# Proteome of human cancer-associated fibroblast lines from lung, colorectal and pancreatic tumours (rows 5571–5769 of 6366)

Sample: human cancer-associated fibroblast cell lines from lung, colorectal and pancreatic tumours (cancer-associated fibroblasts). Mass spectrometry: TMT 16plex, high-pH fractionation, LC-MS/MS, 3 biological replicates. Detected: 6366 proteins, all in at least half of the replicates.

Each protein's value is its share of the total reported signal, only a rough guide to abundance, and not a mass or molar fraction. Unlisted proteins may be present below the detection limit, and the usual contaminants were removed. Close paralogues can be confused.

| rank | gene name | name | share (ppm) | seen in |
| --- | --- | --- | --- | --- |
| 5571 | TSPAN4 | Tetraspanin-4 | 8.5 | 3/3 |
| 5572 | GMPR | GMP reductase 1 | 8.5 | 3/3 |
| 5573 | ALG9 | Alpha-1,2-mannosyltransferase ALG9 | 8.5 | 3/3 |
| 5574 | CDKN1A | Cyclin-dependent kinase inhibitor 1 | 8.5 | 3/3 |
| 5575 | DDX28 | Probable ATP-dependent RNA helicase DDX28 | 8.5 | 3/3 |
| 5576 | H2BC21 | Histone H2B type 2-E | 8.5 | 3/3 |
| 5577 | EPB41L4B | Band 4.1-like protein 4B | 8.5 | 3/3 |
| 5578 | CDK5RAP2 | CDK5 regulatory subunit-associated protein 2 | 8.5 | 3/3 |
| 5579 | AGPAT5 | 1-acyl-sn-glycerol-3-phosphate acyltransferase epsilon | 8.5 | 3/3 |
| 5580 | RIOK3 | Serine/threonine-protein kinase RIO3 | 8.5 | 3/3 |
| 5581 | SH2D3A | SH2 domain-containing protein 3A | 8.5 | 3/3 |
| 5582 | JMJD7 | Bifunctional peptidase and (3S)-lysyl hydroxylase JMJD7 | 8.4 | 3/3 |
| 5583 | OBSL1 | Obscurin-like protein 1 | 8.4 | 3/3 |
| 5584 | USP32 | Ubiquitin carboxyl-terminal hydrolase 32 | 8.4 | 3/3 |
| 5585 | NGRN | Neugrin | 8.4 | 3/3 |
| 5586 | TUSC2 | Tumor suppressor candidate 2 | 8.4 | 3/3 |
| 5587 | DCUN1D4 | DCN1-like protein 4 | 8.3 | 3/3 |
| 5588 | FAM234A | Protein FAM234A | 8.3 | 3/3 |
| 5589 | ACTR5 | Actin-related protein 5 | 8.3 | 3/3 |
| 5590 | AEBP2 | Zinc finger protein AEBP2 | 8.3 | 3/3 |
| 5591 | SURF2 | Surfeit locus protein 2 | 8.3 | 3/3 |
| 5592 | SYNCRIP | Heterogeneous nuclear ribonucleoprotein Q | 8.3 | 3/3 |
| 5593 | TAGLN3 | Transgelin-3 | 8.2 | 3/3 |
| 5594 | CCPG1 | Cell cycle progression protein 1 | 8.2 | 3/3 |
| 5595 | ATXN7L3B | Ataxin-7-like protein 3B | 8.2 | 3/3 |
| 5596 | CRTC2 | CREB-regulated transcription coactivator 2 | 8.2 | 3/3 |
| 5597 | RAB39A | Ras-related protein Rab-39A | 8.2 | 3/3 |
| 5598 | BRI3BP | BRI3-binding protein | 8.2 | 3/3 |
| 5599 | TTC38 | Tetratricopeptide repeat protein 38 | 8.2 | 3/3 |
| 5600 | EMC7 | Endoplasmic reticulum membrane protein complex subunit 7 | 8.2 | 3/3 |
| 5601 | PPP1R11 | E3 ubiquitin-protein ligase PPP1R11 | 8.2 | 3/3 |
| 5602 | NADK | NAD kinase | 8.2 | 3/3 |
| 5603 | OXSM | 3-oxoacyl-[acyl-carrier-protein] synthase, mitochondrial | 8.2 | 3/3 |
| 5604 | TARBP2 | RISC-loading complex subunit TARBP2 | 8.2 | 3/3 |
| 5605 | MRGBP | MRG/MORF4L-binding protein | 8.1 | 3/3 |
| 5606 | XPO6 | Exportin-6 | 8.1 | 3/3 |
| 5607 | GLMP | Glycosylated lysosomal membrane protein | 8.1 | 3/3 |
| 5608 | CSNK1E | Casein kinase I isoform epsilon | 8.1 | 3/3 |
| 5609 | ESPL1 | Separin | 8.1 | 3/3 |
| 5610 | CCDC32 | Coiled-coil domain-containing protein 32 | 8.1 | 3/3 |
| 5611 | OSCP1 | Protein OSCP1 | 8.1 | 3/3 |
| 5612 | STARD7 | StAR-related lipid transfer protein 7, mitochondrial | 8.1 | 3/3 |
| 5613 | MAOB | Amine oxidase [flavin-containing] B | 8.1 | 2/3 |
| 5614 | PLSCR3 | Phospholipid scramblase 3 | 8.1 | 3/3 |
| 5615 | PABIR2 | PABIR family member 2 | 8.1 | 3/3 |
| 5616 | TSPAN9 | Tetraspanin-9 | 8 | 3/3 |
| 5617 | R3HCC1L | Coiled-coil domain-containing protein R3HCC1L | 8 | 3/3 |
| 5618 | AP1S2 | AP-1 complex subunit sigma-2 | 8 | 3/3 |
| 5619 | SUMO4 | Small ubiquitin-related modifier 4 | 8 | 3/3 |
| 5620 | CYBC1 | Cytochrome b-245 chaperone 1 | 8 | 3/3 |
| 5621 | SLC38A2 | Sodium-coupled neutral amino acid symporter 2 | 8 | 3/3 |
| 5622 | CDC42SE2 | CDC42 small effector protein 2 | 8 | 3/3 |
| 5623 | SGF29 | SAGA-associated factor 29 | 8 | 3/3 |
| 5624 | PLEK2 | Pleckstrin-2 | 8 | 3/3 |
| 5625 | SKP2 | S-phase kinase-associated protein 2 | 8 | 3/3 |
| 5626 | DNAJC15 | DnaJ homolog subfamily C member 15 | 8 | 3/3 |
| 5627 | FBXL6 | F-box/LRR-repeat protein 6 | 7.9 | 3/3 |
| 5628 | NAB2 | NGFI-A-binding protein 2 | 7.9 | 3/3 |
| 5629 | FAM98C | Protein FAM98C | 7.9 | 3/3 |
| 5630 | RNF220 | E3 ubiquitin-protein ligase RNF220 | 7.9 | 3/3 |
| 5631 | CENPC | Centromere protein C | 7.9 | 3/3 |
| 5632 | KCTD15 | BTB/POZ domain-containing protein KCTD15 | 7.9 | 3/3 |
| 5633 | WDR37 | WD repeat-containing protein 37 | 7.9 | 3/3 |
| 5634 | PPP1R37 | Protein phosphatase 1 regulatory subunit 37 | 7.9 | 3/3 |
| 5635 | MYEF2 | Myelin expression factor 2 | 7.9 | 3/3 |
| 5636 | GDE1 | Glycerophosphodiester phosphodiesterase 1 | 7.9 | 3/3 |
| 5637 | C1orf122 | Uncharacterized protein C1orf122 | 7.8 | 3/3 |
| 5638 | PRNP | Major prion protein | 7.8 | 3/3 |
| 5639 | PHC3 | Polyhomeotic-like protein 3 | 7.8 | 3/3 |
| 5640 | USF1 | Upstream stimulatory factor 1 | 7.8 | 3/3 |
| 5641 | CIZ1 | Cip1-interacting zinc finger protein | 7.8 | 3/3 |
| 5642 | GORASP1 | Golgi reassembly-stacking protein 1 | 7.8 | 3/3 |
| 5643 | CLASRP | CLK4-associating serine/arginine rich protein | 7.8 | 3/3 |
| 5644 | RAB11B | Ras-related protein Rab-11B | 7.8 | 3/3 |
| 5645 | IGF1R | Insulin-like growth factor 1 receptor | 7.7 | 3/3 |
| 5646 | SCRN2 | Secernin-2 | 7.7 | 3/3 |
| 5647 | TUBB2B | Tubulin beta-2B chain | 7.7 | 3/3 |
| 5648 | METTL2B | tRNA N(3)-cytidine methyltransferase METTL2B | 7.7 | 3/3 |
| 5649 | MCM8 | DNA helicase MCM8 | 7.7 | 3/3 |
| 5650 | ACOT2 | Acyl-coenzyme A thioesterase 2, mitochondrial | 7.7 | 3/3 |
| 5651 | IVNS1ABP | Influenza virus NS1A-binding protein | 7.7 | 3/3 |
| 5652 | TMCO3 | Transmembrane and coiled-coil domain-containing protein 3 | 7.7 | 3/3 |
| 5653 | HAUS4 | HAUS augmin-like complex subunit 4 | 7.7 | 3/3 |
| 5654 | FPGT | Fucose-1-phosphate guanylyltransferase | 7.7 | 3/3 |
| 5655 | KCTD5 | BTB/POZ domain-containing protein KCTD5 | 7.6 | 3/3 |
| 5656 | STK38 | Serine/threonine-protein kinase 38 | 7.6 | 3/3 |
| 5657 | TNFRSF12A | Tumor necrosis factor receptor superfamily member 12A | 7.6 | 3/3 |
| 5658 | BTN2A1 | Butyrophilin subfamily 2 member A1 | 7.6 | 3/3 |
| 5659 | MOXD1 | DBH-like monooxygenase protein 1 | 7.6 | 3/3 |
| 5660 | ABLIM3 | Actin-binding LIM protein 3 | 7.6 | 3/3 |
| 5661 | NME7 | Nucleoside diphosphate kinase homolog 7 | 7.6 | 3/3 |
| 5662 | TRAPPC13 | Trafficking protein particle complex subunit 13 | 7.5 | 3/3 |
| 5663 | TIMM29 | Mitochondrial import inner membrane translocase subunit Tim29 | 7.5 | 3/3 |
| 5664 | JUN | Transcription factor Jun | 7.5 | 3/3 |
| 5665 | MMTAG2 | Multiple myeloma tumor-associated protein 2 | 7.5 | 3/3 |
| 5666 | PIP5K1C | Phosphatidylinositol 4-phosphate 5-kinase type-1 gamma | 7.5 | 3/3 |
| 5667 | RHOBTB3 | Rho-related BTB domain-containing protein 3 | 7.5 | 3/3 |
| 5668 | GDPGP1 | GDP-D-glucose phosphorylase 1 | 7.4 | 3/3 |
| 5669 | SUPT7L | STAGA complex 65 subunit gamma | 7.4 | 3/3 |
| 5670 | CPTP | Ceramide-1-phosphate transfer protein | 7.4 | 3/3 |
| 5671 | RUFY2 | RUN and FYVE domain-containing protein 2 | 7.4 | 3/3 |
| 5672 | WDR13 | WD repeat-containing protein 13 | 7.4 | 3/3 |
| 5673 | HOXB8 | Homeobox protein Hox-B8 | 7.4 | 3/3 |
| 5674 | GIGYF1 | GRB10-interacting GYF protein 1 | 7.4 | 3/3 |
| 5675 | KCTD21 | BTB/POZ domain-containing protein KCTD21 | 7.4 | 3/3 |
| 5676 | GRK6 | G protein-coupled receptor kinase 6 | 7.4 | 3/3 |
| 5677 | POGK | Pogo transposable element with KRAB domain | 7.4 | 3/3 |
| 5678 | ARRDC1 | Arrestin domain-containing protein 1 | 7.4 | 3/3 |
| 5679 | DNAJC5 | DnaJ homolog subfamily C member 5 | 7.3 | 3/3 |
| 5680 | TMOD2 | Tropomodulin-2 | 7.3 | 3/3 |
| 5681 | ISCA1 | Iron-sulfur cluster assembly 1 homolog, mitochondrial | 7.3 | 3/3 |
| 5682 | CABIN1 | Calcineurin-binding protein cabin-1 | 7.3 | 3/3 |
| 5683 | PMS2 | Mismatch repair endonuclease PMS2 | 7.3 | 3/3 |
| 5684 | KIF18A | Kinesin-like protein KIF18A | 7.3 | 3/3 |
| 5685 | PAXBP1 | PAX3- and PAX7-binding protein 1 | 7.3 | 3/3 |
| 5686 | PRMT9 | Protein arginine N-methyltransferase 9 | 7.3 | 3/3 |
| 5687 | METTL5 | rRNA N(6)-adenosine-methyltransferase METTL5 | 7.2 | 3/3 |
| 5688 | TRIM47 | E3 ubiquitin-protein ligase TRIM47 | 7.2 | 3/3 |
| 5689 | TTPAL | Alpha-tocopherol transfer protein-like | 7.2 | 3/3 |
| 5690 | TMED3 | Transmembrane emp24 domain-containing protein 3 | 7.2 | 3/3 |
| 5691 | TNFRSF1A | Tumor necrosis factor receptor superfamily member 1A | 7.2 | 3/3 |
| 5692 | MIGA1 | Mitoguardin 1 | 7.2 | 3/3 |
| 5693 | GDPD3 | Lysophospholipase D GDPD3 | 7.2 | 3/3 |
| 5694 | PSME3IP1 | PSME3-interacting protein | 7.2 | 3/3 |
| 5695 | NDE1 | Nuclear distribution protein nudE homolog 1 | 7.2 | 3/3 |
| 5696 | MTERF3 | Transcription termination factor 3, mitochondrial | 7.2 | 3/3 |
| 5697 | ME3 | NADP-dependent malic enzyme, mitochondrial | 7.2 | 3/3 |
| 5698 | TEFM | Transcription elongation factor, mitochondrial | 7.2 | 3/3 |
| 5699 | SLC27A3 | Long-chain fatty acid transport protein 3 | 7.2 | 3/3 |
| 5700 | TIMM8B | Mitochondrial import inner membrane translocase subunit Tim8 B | 7.2 | 3/3 |
| 5701 | ZFP42 | Zinc finger protein 42 homolog | 7.2 | 3/3 |
| 5702 | CENPK | Centromere protein K | 7.1 | 3/3 |
| 5703 | ALS2 | Alsin | 7.1 | 3/3 |
| 5704 | MYO9A | Unconventional myosin-IXa | 7.1 | 3/3 |
| 5705 | NLRP2 | NACHT, LRR and PYD domains-containing protein 2 | 7.1 | 3/3 |
| 5706 | TUBB8B | Tubulin beta 8B | 7.1 | 3/3 |
| 5707 | KCTD10 | BTB/POZ domain-containing adapter for CUL3-mediated RhoA degradation protein 3 | 7.1 | 3/3 |
| 5708 | CEP20 | Centrosomal protein 20 | 7.1 | 3/3 |
| 5709 | GALNT4 | Polypeptide N-acetylgalactosaminyltransferase 4 | 7.1 | 3/3 |
| 5710 | CAMLG | Guided entry of tail-anchored proteins factor CAMLG | 7.1 | 3/3 |
| 5711 | MIER1 | Mesoderm induction early response protein 1 | 7.1 | 3/3 |
| 5712 | C2orf69 | Mitochondrial protein C2orf69 | 7.1 | 3/3 |
| 5713 | ZHX3 | Zinc fingers and homeoboxes protein 3 | 7.1 | 3/3 |
| 5714 | AP1M2 | AP-1 complex subunit mu-2 | 7.1 | 3/3 |
| 5715 | MTARC1 | Mitochondrial amidoxime-reducing component 1 | 7.1 | 3/3 |
| 5716 | LIN9 | Protein lin-9 homolog | 7 | 3/3 |
| 5717 | PAXIP1 | PAX-interacting protein 1 | 7 | 3/3 |
| 5718 | PISD | Phosphatidylserine decarboxylase proenzyme, mitochondrial | 7 | 3/3 |
| 5719 | TRUB2 | Pseudouridylate synthase TRUB2, mitochondrial | 7 | 3/3 |
| 5720 | TYW3 | tRNA wybutosine-synthesizing protein 3 homolog | 7 | 3/3 |
| 5721 | CLCN7 | H(+)/Cl(-) exchange transporter 7 | 7 | 3/3 |
| 5722 | TRPC4AP | Short transient receptor potential channel 4-associated protein | 7 | 3/3 |
| 5723 | GAN | Gigaxonin | 7 | 3/3 |
| 5724 | SYNPO2 | Synaptopodin-2 | 6.9 | 3/3 |
| 5725 | MEAF6 | Chromatin modification-related protein MEAF6 | 6.9 | 3/3 |
| 5726 | CADM1 | Cell adhesion molecule 1 | 6.9 | 3/3 |
| 5727 | GIPC2 | PDZ domain-containing protein GIPC2 | 6.9 | 3/3 |
| 5728 | CMTR2 | Cap-specific mRNA (nucleoside-2'-O-)-methyltransferase 2 | 6.9 | 3/3 |
| 5729 | BLTP2 | Bridge-like lipid transfer protein family member 2 | 6.9 | 3/3 |
| 5730 | FOXK2 | Forkhead box protein K2 | 6.9 | 3/3 |
| 5731 | ANXA8L1 | Annexin A8-like protein 1 | 6.9 | 3/3 |
| 5732 | RPAP2 | Putative RNA polymerase II subunit B1 CTD phosphatase RPAP2 | 6.9 | 3/3 |
| 5733 | RNF149 | E3 ubiquitin-protein ligase RNF149 | 6.9 | 3/3 |
| 5734 | COA4 | Cytochrome c oxidase assembly factor 4 homolog, mitochondrial | 6.9 | 3/3 |
| 5735 | ZBTB10 | Zinc finger and BTB domain-containing protein 10 | 6.9 | 3/3 |
| 5736 | PUDP | Pseudouridine-5'-phosphatase | 6.9 | 3/3 |
| 5737 | RALGAPB | Ral GTPase-activating protein subunit beta | 6.9 | 3/3 |
| 5738 | WDR89 | WD repeat-containing protein 89 | 6.9 | 3/3 |
| 5739 | LSM14B | Protein LSM14 homolog B | 6.9 | 3/3 |
| 5740 | ADGRL2 | Adhesion G protein-coupled receptor L2 | 6.9 | 3/3 |
| 5741 | TMEM59 | Transmembrane protein 59 | 6.8 | 3/3 |
| 5742 | FHL3 | Four and a half LIM domains protein 3 | 6.8 | 3/3 |
| 5743 | ANKRD44 | Serine/threonine-protein phosphatase 6 regulatory ankyrin repeat subunit B | 6.8 | 3/3 |
| 5744 | FABP4 | Fatty acid-binding protein, adipocyte | 6.8 | 3/3 |
| 5745 | GPSM2 | G-protein-signaling modulator 2 | 6.8 | 3/3 |
| 5746 | ZNHIT2 | Zinc finger HIT domain-containing protein 2 | 6.8 | 3/3 |
| 5747 | PUS3 | tRNA pseudouridine(38/39) synthase | 6.8 | 3/3 |
| 5748 | SDR39U1 | Epimerase family protein SDR39U1 | 6.8 | 3/3 |
| 5749 | GPRIN1 | G protein-regulated inducer of neurite outgrowth 1 | 6.8 | 3/3 |
| 5750 | MTFR1 | Mitochondrial fission regulator 1 | 6.8 | 3/3 |
| 5751 | ZBED1 | E3 SUMO-protein ligase ZBED1 | 6.8 | 3/3 |
| 5752 | SLC30A9 | Proton-coupled zinc antiporter SLC30A9, mitochondrial | 6.8 | 3/3 |
| 5753 | TMED1 | Transmembrane emp24 domain-containing protein 1 | 6.8 | 3/3 |
| 5754 | MRTFB | Myocardin-related transcription factor B | 6.8 | 3/3 |
| 5755 | CDK19 | Cyclin-dependent kinase 19 | 6.7 | 3/3 |
| 5756 | ACOT11 | Acyl-coenzyme A thioesterase 11 | 6.7 | 3/3 |
| 5757 | USP33 | Ubiquitin carboxyl-terminal hydrolase 33 | 6.7 | 3/3 |
| 5758 | MED13 | Mediator of RNA polymerase II transcription subunit 13 | 6.7 | 3/3 |
| 5759 | DPM3 | Dolichol-phosphate mannosyltransferase subunit 3 | 6.7 | 3/3 |
| 5760 | C5orf24 | UPF0461 protein C5orf24 | 6.7 | 3/3 |
| 5761 | ARNT | Aryl hydrocarbon receptor nuclear translocator | 6.7 | 3/3 |
| 5762 | MRTFA | Myocardin-related transcription factor A | 6.7 | 3/3 |
| 5763 | ZDHHC17 | Palmitoyltransferase ZDHHC17 | 6.7 | 3/3 |
| 5764 | WDCP | WD repeat and coiled-coil-containing protein | 6.7 | 3/3 |
| 5765 | OSBPL1A | Oxysterol-binding protein-related protein 1 | 6.7 | 3/3 |
| 5766 | KLHDC3 | Kelch domain-containing protein 3 | 6.7 | 3/3 |
| 5767 | PHF8 | Histone lysine demethylase PHF8 | 6.7 | 3/3 |
| 5768 | TMBIM1 | Protein lifeguard 3 | 6.6 | 3/3 |
| 5769 | FKBPL | FK506-binding protein-like | 6.6 | 3/3 |